Title: ATP-binding cassette sub-family C member 10 (Abcc10), Mus musculus

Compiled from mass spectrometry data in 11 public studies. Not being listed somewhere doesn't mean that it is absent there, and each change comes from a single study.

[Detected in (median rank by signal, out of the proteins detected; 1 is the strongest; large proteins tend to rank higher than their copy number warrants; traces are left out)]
- NIH-3T3 cells	no. 2700 of 5700 (1 study)
- intestinal epithelial cells	no. 3900 of 7300 (1 study)
- brown adipose tissue	no. 3600 of 5300 (1 study)
- round spermatids	no. 4700 of 7000 (1 study)
- large intestine	no. 5100 of 7300 (1 study)
- fibroblasts	no. 5400 of 7900 (1 study)
- liver	no. 6300 of 11000 (1 study)
- kidney	no. 6500 of 11000 (1 study)

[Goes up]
- kidney of C57BL/6J mice | 4 weeks vs 1 week of age | 1.9x (n=10)
- sorted male germ cells from mouse testis | zygotene vs leptotene spermatocytes | 2.6x (n=3)

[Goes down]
- membrane fraction of bone marrow cells from INR leukemic mice cultured ex vivo | methyl beta-cyclodextrin (24 h) vs vehicle | 1.6x (n=3)
- EpCAM+ colonic epithelial cells sorted from distal colon of C57BL/6 mice | wild-type C. rodentium-attached cells (6 dpi) vs uninfected | 1.3x (n=3)

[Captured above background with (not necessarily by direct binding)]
- anti-HA pull-downs from homozygous VPS35 D620N knock-in mouse embryonic fibroblasts | LysoTag lysosome IP vs mock IP | 4.9x (n=6)